== Bile acid composition of human jejunal contents ==

Jejunal contents were collected from a human subject within a study of fecal microbiota transplantation for recurrent Clostridioides difficile infection, and targeted bile acids were measured. In the upper small intestine, bile acids are mostly still conjugated to taurine or glycine as secreted by the liver. Bacterial deconjugation and conversion to secondary bile acids take place mainly in the distal gut.

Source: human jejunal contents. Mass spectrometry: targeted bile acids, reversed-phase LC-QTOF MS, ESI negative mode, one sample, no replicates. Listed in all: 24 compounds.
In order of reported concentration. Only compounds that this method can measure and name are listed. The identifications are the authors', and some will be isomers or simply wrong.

* Taurocholic acid
* Glycocholic acid
* Glycochenodeoxycholic acid
* Taurochenodeoxycholic acid
* Taurodeoxycholic acid
* Glycodeoxycholic acid
* Glycolithocholic acid
* Glycoursodeoxycholic acid
* Glycohyocholic acid
* Tauro-beta-muricholic acid
* Isolithocholic acid
* 3alpha,7alpha,12alpha-Trihydroxycholestanoic acid
* Tauro-alpha-muricholic acid
* Lithocholic acid
* Tauroursodeoxycholic acid or Taurohyodeoxycholic acid
* Cholic acid
* Deoxycholic acid
* Taurolithocholic acid
* Hyodeoxycholic acid
* Omega-muricholic acid
* Hyocholic acid
* alpha-Muricholic acid
* Ursodeoxycholic acid
* Chenodeoxycholic acid

Taurocholic and glycocholic acid lead, followed by the glycine and taurine conjugates of chenodeoxycholic acid, which is the pattern expected for bile in the small intestine. Free cholic and chenodeoxycholic acid are minor. This profile comes from a single sample.